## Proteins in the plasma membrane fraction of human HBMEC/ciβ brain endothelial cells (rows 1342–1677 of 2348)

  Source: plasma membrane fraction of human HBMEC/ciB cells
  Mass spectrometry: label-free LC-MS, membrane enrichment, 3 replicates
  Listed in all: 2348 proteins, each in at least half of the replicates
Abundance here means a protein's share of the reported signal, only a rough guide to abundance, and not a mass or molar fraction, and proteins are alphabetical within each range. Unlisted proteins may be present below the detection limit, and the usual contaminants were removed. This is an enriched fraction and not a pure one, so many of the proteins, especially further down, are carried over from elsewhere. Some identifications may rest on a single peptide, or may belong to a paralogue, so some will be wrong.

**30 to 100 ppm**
  ABCF1 ATP-binding cassette sub-family F member 1
  ACADSB Short/branched chain specific acyl-CoA dehydrogenase, mitochondrial
  ADPGK ADP-dependent glucokinase
  AHNAK2 Protein AHNAK2
  ALDH3A2 Aldehyde dehydrogenase family 3 member A2
  ALG1 Chitobiosyldiphosphodolichol beta-mannosyltransferase
  AP3B1 AP-3 complex subunit beta-1
  APOO MICOS complex subunit MIC26
  APP Amyloid-beta precursor protein
  APRT Adenine phosphoribosyltransferase
  ARL8A ADP-ribosylation factor-like protein 8A
  ARMC1 Armadillo repeat-containing protein 1
  ARMCX3 Armadillo repeat-containing X-linked protein 3
  ARVCF Splicing regulator ARVCF
  ATP13A1 Endoplasmic reticulum transmembrane helix translocase
  ATP6V0C V-type proton ATPase 16 kDa proteolipid subunit c
  ATP6V1D V-type proton ATPase subunit D
  AXL Tyrosine-protein kinase receptor UFO
  B4GALT1 Beta-1,4-galactosyltransferase 1
  BAG2 BAG family molecular chaperone regulator 2
  BTF3 Transcription factor BTF3
  BZW1 eIF5-mimic protein 2
  CAD Multifunctional protein CAD
  CAPG Macrophage-capping protein
  CCNYL1 Cyclin-Y-like protein 1
  CD55 Complement decay-accelerating factor
  CD58 Lymphocyte function-associated antigen 3
  CDKN2A Cyclin-dependent kinase inhibitor 2A
  CEMIP2 Cell surface hyaluronidase CEMIP2
  CLEC14A C-type lectin domain family 14 member A
  COA6 Cytochrome c oxidase assembly factor 6 homolog
  COL8A1 Collagen alpha-1(VIII) chain
  CORO1B Coronin-1B
  COTL1 Coactosin-like protein
  CPNE2 Copine-2
  CPT2 Carnitine O-palmitoyltransferase 2, mitochondrial
  CRTAP Cartilage-associated protein
  CSNK2B Casein kinase II subunit beta
  CTSL Procathepsin L
  DCBLD2 Discoidin, CUB and LCCL domain-containing protein 2
  DCUN1D3 DCN1-like protein 3
  DDAH1 N(G),N(G)-dimethylarginine dimethylaminohydrolase 1
  DDX6 Probable ATP-dependent RNA helicase DDX6
  DECR2 Peroxisomal 2,4-dienoyl-CoA reductase [(3E)-enoyl-CoA-producing]
  DEK Protein DEK
  DERL1 Derlin-1
  DHCR24 Delta(24)-sterol reductase
  DHRS7B Dehydrogenase/reductase SDR family member 7B
  DHX15 ATP-dependent RNA helicase DHX15
  DIAPH1 Protein diaphanous homolog 1
  DNAJA2 DnaJ homolog subfamily A member 2
  DNAJC3 DnaJ homolog subfamily C member 3
  DNM1L Dynamin-1-like protein
  DUT Deoxyuridine 5'-triphosphate nucleotidohydrolase, mitochondrial
  DYNC1I2 Cytoplasmic dynein 1 intermediate chain 2
  EIF1 Eukaryotic translation initiation factor 1
  EIF3A Eukaryotic translation initiation factor 3 subunit A
  EIF3D Eukaryotic translation initiation factor 3 subunit D
  EIF3E Eukaryotic translation initiation factor 3 subunit E
  EIF3I Eukaryotic translation initiation factor 3 subunit I
  EIF3M Eukaryotic translation initiation factor 3 subunit M
  EMC3 ER membrane protein complex subunit 3
  EMC6 ER membrane protein complex subunit 6
  EMP3 Epithelial membrane protein 3
  EXOC4 Exocyst complex component 4
  FADS2 Acyl-CoA 6-desaturase
  FKBP3 Peptidyl-prolyl cis-trans isomerase FKBP3
  FMNL3 Formin-like protein 3
  FTH1 Ferritin heavy chain
  FUS RNA-binding protein FUS
  FXN Frataxin, mitochondrial
  G6PC3 Glucose-6-phosphatase 3
  GABARAPL2 Gamma-aminobutyric acid receptor-associated protein-like 2
  GART Trifunctional purine biosynthetic protein adenosine-3
  GGT5 Glutathione hydrolase 5 proenzyme
  GLT8D1 Glycosyltransferase 8 domain-containing protein 1
  GOLIM4 Golgi integral membrane protein 4
  GORASP2 Golgi reassembly-stacking protein 2
  GRHPR Glyoxylate reductase/hydroxypyruvate reductase
  H2BC14 Histone H2B type 1-M
  H3-3A Histone H3.3
  HDGF Hepatoma-derived growth factor
  HDLBP Vigilin
  HIGD2A HIG1 domain family member 2A, mitochondrial
  HMGA1 High mobility group protein HMG-I/HMG-Y
  HNRNPAB Heterogeneous nuclear ribonucleoprotein A/B
  HNRNPF Heterogeneous nuclear ribonucleoprotein F
  IDH1 Isocitrate dehydrogenase [NADP] cytoplasmic
  IDH3B Isocitrate dehydrogenase [NAD] subunit beta, mitochondrial
  IER3IP1 Immediate early response 3-interacting protein 1
  IFIT1 Antiviral innate immune response effector IFIT1
  IST1 IST1 homolog
  ITGA1 Integrin alpha-1
  IVD Isovaleryl-CoA dehydrogenase, mitochondrial
  JAGN1 Protein jagunal homolog 1
  KDELR1 ER lumen protein-retaining receptor 1
  KIAA0319L Dyslexia-associated protein KIAA0319-like protein
  KPNA4 Importin subunit alpha-3
  MAN2B1 Lysosomal alpha-mannosidase
  MAOA Amine oxidase [flavin-containing] A
  MAPK1 Mitogen-activated protein kinase 1
  MECR Enoyl-[acyl-carrier-protein] reductase, mitochondrial
  MFF Mitochondrial fission factor
  MFSD12 Major facilitator superfamily domain-containing protein 12
  MRPL1 Large ribosomal subunit protein uL1m
  MRPL10 Large ribosomal subunit protein uL10m
  MRPL12 Large ribosomal subunit protein bL12m
  MRPL13 Large ribosomal subunit protein uL13m
  MRPL14 Large ribosomal subunit protein uL14m
  MRPL16 Large ribosomal subunit protein uL16m
  MRPL17 Large ribosomal subunit protein bL17m
  MRPL21 Large ribosomal subunit protein bL21m
  MRPL27 Large ribosomal subunit protein bL27m
  MRPL34 Large ribosomal subunit protein bL34m
  MRPL43 Large ribosomal subunit protein mL43
  MRPL9 Large ribosomal subunit protein bL9m
  MRPS27 Small ribosomal subunit protein mS27
  MRPS5 Small ribosomal subunit protein uS5m
  MRPS9 Small ribosomal subunit protein uS9m
  MT-CYB Cytochrome b
  MYLK Myosin light chain kinase, smooth muscle
  MYO5A Unconventional myosin-Va
  NBAS NBAS subunit of NRZ tethering complex
  NDUFA6 NADH dehydrogenase [ubiquinone] 1 alpha subcomplex subunit 6
  NDUFB3 NADH dehydrogenase [ubiquinone] 1 beta subcomplex subunit 3
  NDUFS5 NADH dehydrogenase [ubiquinone] iron-sulfur protein 5
  NIPSNAP1 Protein NipSnap homolog 1
  NMI N-myc-interactor
  NONO Non-POU domain-containing octamer-binding protein
  OLA1 Obg-like ATPase 1
  ORAI1 Calcium release-activated calcium channel protein 1
  ORMDL2 ORM1-like protein 2
  PACSIN2 Protein kinase C and casein kinase substrate in neurons protein 2
  PALS2 Protein PALS2
  PANX1 Pannexin-1
  PAPSS2 Bifunctional 3'-phosphoadenosine 5'-phosphosulfate synthase 2
  PARVA Alpha-parvin
  PCMT1 Protein-L-isoaspartate(D-aspartate) O-methyltransferase
  PDAP1 28 kDa heat- and acid-stable phosphoprotein
  PDLIM7 PDZ and LIM domain protein 7
  PDP1 [Pyruvate dehydrogenase [acetyl-transferring]]-phosphatase 1, mitochondrial
  PEDS1-UBE2V1 HCG2044781
  PEX14 Peroxisomal membrane protein PEX14
  PEX16 Peroxisomal membrane protein PEX16
  PFDN6 Prefoldin subunit 6
  PIGU GPI-anchor transamidase component PIGU
  PIP4P2 Type 2 phosphatidylinositol 4,5-bisphosphate 4-phosphatase
  PLPP1 Phospholipid phosphatase 1
  POFUT1 GDP-fucose protein O-fucosyltransferase 1
  PPFIBP1 Liprin-beta-1
  PPIF Peptidyl-prolyl cis-trans isomerase F, mitochondrial
  PPP3CB Serine/threonine-protein phosphatase 2B catalytic subunit beta isoform
  PPP3R1 Calcineurin subunit B type 1
  PRKACA cAMP-dependent protein kinase catalytic subunit alpha
  PRKCA Protein kinase C alpha type
  PRMT1 Protein arginine N-methyltransferase 1
  PTDSS1 Phosphatidylserine synthase 1
  PTP4A2 Protein tyrosine phosphatase type IVA 2
  PTPRG Receptor-type tyrosine-protein phosphatase gamma
  PXDN Peroxidasin homolog
  PYCR1 Pyrroline-5-carboxylate reductase 1, mitochondrial
  PYGB Glycogen phosphorylase, brain form
  QPCTL Glutaminyl-peptide cyclotransferase-like protein
  QSOX2 Sulfhydryl oxidase 2
  RAB11B Ras-related protein Rab-11B
  RAB1A Ras-related protein Rab-1A
  RAP1A Ras-related protein Rap-1A
  RBBP7 Histone-binding protein RBBP7
  RBM3 RNA-binding protein 3
  RETREG3 Reticulophagy regulator 3
  RFT1 Man(5)GlcNAc(2)-PP-dolichol translocation protein RFT1
  RGS19 Regulator of G-protein signaling 19
  RHOB Rho-related GTP-binding protein RhoB
  RIPOR1 Rho family-interacting cell polarization regulator 1
  RMND1 Required for meiotic nuclear division protein 1 homolog
  RPA1 Replication protein A 70 kDa DNA-binding subunit
  RPL32 Large ribosomal subunit protein eL32
  RPL37A Large ribosomal subunit protein eL43
  RPS27L Ribosomal protein eS27-like
  S1PR1 Sphingosine 1-phosphate receptor 1
  SAMHD1 Deoxynucleoside triphosphate triphosphohydrolase SAMHD1
  SCO1 Protein SCO1 homolog, mitochondrial
  SEC11C Signal peptidase complex catalytic subunit SEC11C
  SEC23B Protein transport protein Sec23B
  SERPINB9 Serpin B9
  SGPL1 Sphingosine-1-phosphate lyase 1
  SLC11A2 Natural resistance-associated macrophage protein 2
  SLC30A7 Zinc transporter 7
  SLC33A1 Acetyl-coenzyme A transporter 1
  SLC38A1 Sodium-coupled neutral amino acid symporter 1
  SLC49A4 Solute carrier family 49 member 4
  SLC7A5 Large neutral amino acids transporter small subunit 1
  SNRPD1 Small nuclear ribonucleoprotein Sm D1
  SNX6 Sorting nexin-6
  SNX9 Sorting nexin-9
  SPG21 Maspardin
  SPRYD4 SPRY domain-containing protein 4
  SRP54 Signal recognition particle subunit SRP54
  SRP72 Signal recognition particle subunit SRP72
  SRSF1 Serine/arginine-rich splicing factor 1
  ST13 Hsc70-interacting protein
  STING1 Stimulator of interferon genes protein
  STX5 Syntaxin-5
  TACSTD2 Tumor-associated calcium signal transducer 2
  TAX1BP3 Tax1-binding protein 3
  TBCA Tubulin-specific chaperone A
  TBL2 Transducin beta-like protein 2
  TFG Protein TFG
  THY1 Thy-1 membrane glycoprotein
  TIMMDC1 Complex I assembly factor TIMMDC1, mitochondrial
  TMBIM6 Bax inhibitor 1
  TMED1 Transmembrane emp24 domain-containing protein 1
  TMED4 Transmembrane emp24 domain-containing protein 4
  TMEM245 Transmembrane protein 245
  TMEM41A Transmembrane protein 41A
  TMX2 Thioredoxin-related transmembrane protein 2
  TNFRSF10B Tumor necrosis factor receptor superfamily member 10B
  TOMM20 Mitochondrial import receptor subunit TOM20 homolog
  TP53I11 Tumor protein p53-inducible protein 11
  TPT1 Translationally-controlled tumor protein
  TRPV2 Transient receptor potential cation channel subfamily V member 2
  TTYH3 Protein tweety homolog 3
  UFSP2 Ufm1-specific protease 2
  UNC45A Protein unc-45 homolog A
  UQCR10 Cytochrome b-c1 complex subunit 9
  UQCR11 Cytochrome b-c1 complex subunit 10
  VAMP3 Vesicle-associated membrane protein 3
  VMA21 Vacuolar ATPase assembly integral membrane protein VMA21
  VMA22 Vacuolar ATPase assembly protein VMA22
  VPS29 Vacuolar protein sorting-associated protein 29
  YME1L1 ATP-dependent zinc metalloprotease YME1L1

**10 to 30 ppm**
  ABHD11 sn-1-specific diacylglycerol lipase ABHD11
  ACAT2 Acetyl-CoA acetyltransferase, cytosolic
  ACOX3 Peroxisomal acyl-coenzyme A oxidase 3
  ACSL1 Long-chain-fatty-acid--CoA ligase 1
  AK1 Adenylate kinase isoenzyme 1
  ALG3 Dol-P-Man:Man(5)GlcNAc(2)-PP-Dol alpha-1,3-mannosyltransferase
  ANKFY1 Rabankyrin-5
  ANP32A Acidic leucine-rich nuclear phosphoprotein 32 family member A
  ANTXR2 Anthrax toxin receptor 2
  APH1A Gamma-secretase subunit APH-1A
  ARF5 ADP-ribosylation factor 5
  ATIC Bifunctional purine biosynthesis protein ATIC
  BAIAP2 BAR/IMD domain-containing adapter protein 2
  CDK5RAP3 CDK5 regulatory subunit-associated protein 3
  CKAP5 Cytoskeleton-associated protein 5
  COL4A2 Collagen alpha-2(IV) chain
  COPZ1 Coatomer subunit zeta-1
  COX17 Cytochrome c oxidase copper chaperone
  CYBC1 Cytochrome b-245 chaperone 1
  CYBRD1 Plasma membrane ascorbate-dependent reductase CYBRD1
  DAZAP1 DAZ-associated protein 1
  DDX21 Nucleolar RNA helicase 2
  DERA Deoxyribose-phosphate aldolase
  DHX30 ATP-dependent RNA helicase DHX30
  DNAJA3 DnaJ homolog subfamily A member 3, mitochondrial
  ELOVL1 Very long chain fatty acid elongase 1
  EPN2 Epsin-2
  FARSA Phenylalanine--tRNA ligase alpha subunit
  FMC1 Protein FMC1 homolog
  G3BP2 Ras GTPase-activating protein-binding protein 2
  GDF15 Growth/differentiation factor 15
  GHITM Growth hormone-inducible transmembrane protein
  GM2A Ganglioside GM2 activator
  GNG2 Guanine nucleotide-binding protein G(I)/G(S)/G(O) subunit gamma-2
  GOLM1 Golgi membrane protein 1
  GPR89B Golgi pH regulator B
  H6PD GDH/6PGL endoplasmic bifunctional protein
  HACL1 2-hydroxyacyl-CoA lyase 1
  HMOX1 Heme oxygenase 1
  HS2ST1 Heparan sulfate 2-O-sulfotransferase 1
  IFI35 Interferon-induced 35 kDa protein
  KRTCAP2 Dolichyl-diphosphooligosaccharide--protein glycosyltransferase subunit KCP2
  LDLR Low-density lipoprotein receptor
  LPCAT2 Lysophosphatidylcholine acyltransferase 2
  LSG1 Large subunit GTPase 1 homolog
  MAN2A1 Alpha-mannosidase 2
  MAP1B Microtubule-associated protein 1B
  MIA3 Transport and Golgi organization protein 1 homolog
  MRPL15 Large ribosomal subunit protein uL15m
  MRPL58 Large ribosomal subunit protein mL62
  MRPS18B Small ribosomal subunit protein mS40
  MRPS6 Small ribosomal subunit protein bS6m
  MT1M Metallothionein-1M
  MYBBP1A Myb-binding protein 1A
  MYCT1 Myc target protein 1
  NAP1L4 Nucleosome assembly protein 1-like 4
  NAXE NAD(P)H-hydrate epimerase
  NDUFAF2 NADH dehydrogenase [ubiquinone] 1 alpha subcomplex assembly factor 2
  NDUFS6 NADH dehydrogenase [ubiquinone] iron-sulfur protein 6, mitochondrial
  NECAP2 Adaptin ear-binding coat-associated protein 2
  NEDD4L E3 ubiquitin-protein ligase NEDD4-like
  NFU1 NFU1 iron-sulfur cluster scaffold homolog, mitochondrial
  NMES1 Normal mucosa of esophagus-specific gene 1 protein
  NT5DC2 5'-nucleotidase domain-containing protein 2
  NUDT21 Cleavage and polyadenylation specificity factor subunit 5
  NUDT5 ADP-sugar pyrophosphatase
  ODR4 Protein odr-4 homolog
  PGM3 Phosphoacetylglucosamine mutase
  PIGK GPI-anchor transamidase
  PLEKHO2 Pleckstrin homology domain-containing family O member 2
  POGLUT1 Protein O-glucosyltransferase 1
  PREB Guanine nucleotide-exchange factor SEC12
  PRKCD Protein kinase C delta type
  PRRC1 Protein PRRC1
  PTPMT1 Phosphatidylglycerophosphatase and protein-tyrosine phosphatase 1
  RAB29 Ras-related protein Rab-7L1
  RAD23B UV excision repair protein RAD23 homolog B
  RBMX RNA-binding motif protein, X chromosome
  ROCK2 Rho-associated protein kinase 2
  SDF2L1 Stromal cell-derived factor 2-like protein 1
  SEC13 Protein SEC13 homolog
  SEPTIN8 Septin-8
  SERPINB6 Serpin B6
  SGSH N-sulphoglucosamine sulphohydrolase
  SLC26A2 Sulfate transporter
  SPARC SPARC
  SRP68 Signal recognition particle subunit SRP68
  STUB1 E3 ubiquitin-protein ligase CHIP
  SUB1 Activated RNA polymerase II transcriptional coactivator p15
  SUMF2 Inactive C-alpha-formylglycine-generating enzyme 2
  SURF1 Surfeit locus protein 1
  TMED2 Transmembrane emp24 domain-containing protein 2
  TMEM167A Protein kish-A
  TMT1A Thiol S-methyltransferase TMT1A
  TSPAN3 Tetraspanin-3
  TST Thiosulfate sulfurtransferase
  TXNRD2 Thioredoxin reductase 2, mitochondrial
  UBE2K Ubiquitin-conjugating enzyme E2 K
  UGP2 UTP--glucose-1-phosphate uridylyltransferase
  UPF1 Regulator of nonsense transcripts 1
  VAC14 Protein VAC14 homolog
  VMA12 Vacuolar ATPase assembly protein VMA12
  VPS4B Vacuolar protein sorting-associated protein 4B
  VTI1B Vesicle transport through interaction with t-SNAREs homolog 1B
  YIPF6 Protein YIPF6